# MSMEG_4329 (Propionyl-CoA carboxylase beta chain) in Mycolicibacterium smegmatis

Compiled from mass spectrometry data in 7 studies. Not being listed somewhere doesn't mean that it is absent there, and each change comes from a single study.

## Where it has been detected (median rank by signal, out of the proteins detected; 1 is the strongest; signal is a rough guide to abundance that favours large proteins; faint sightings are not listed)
cultured cells; rank 300 of 3100 (6 studies, 40 to 820)

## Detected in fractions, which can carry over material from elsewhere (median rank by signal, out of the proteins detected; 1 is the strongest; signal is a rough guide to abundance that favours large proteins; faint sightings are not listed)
cultured cells, soluble fraction; rank 46 of 1600 (1 study)
cultured cells, ribosomes; rank 820 of 3100 (1 study)